== Aedes aegypti 5567930, EF-hand domain-containing protein ==

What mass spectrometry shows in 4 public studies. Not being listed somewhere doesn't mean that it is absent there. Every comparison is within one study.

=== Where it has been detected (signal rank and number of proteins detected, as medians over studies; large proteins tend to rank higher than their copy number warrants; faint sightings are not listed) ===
- testis (Aedes aegypti with Wolbachia pipientis)  no. 320 of 2400 (1 study)
- Aag-2 cells (Aedes aegypti with Chikungunya virus)  no. 350 of 1300 (1 study)
- midgut  no. 590 of 2900 (1 study)
- Aag-2 cells  no. 460 of 1400 (1 study)

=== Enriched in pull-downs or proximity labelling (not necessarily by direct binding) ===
- anti-V5 pull-downs from Aedes aegypti AF5 cells stably expressing a V5-tagged protein; V5-ZIKV anchored capsid AC pull-down vs V5-eGFP pull-down: quantified only in capsid AC (n=3)

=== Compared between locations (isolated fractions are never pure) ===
- Aedes aegypti; early embryo vs testis: quantified only in testis (n=3)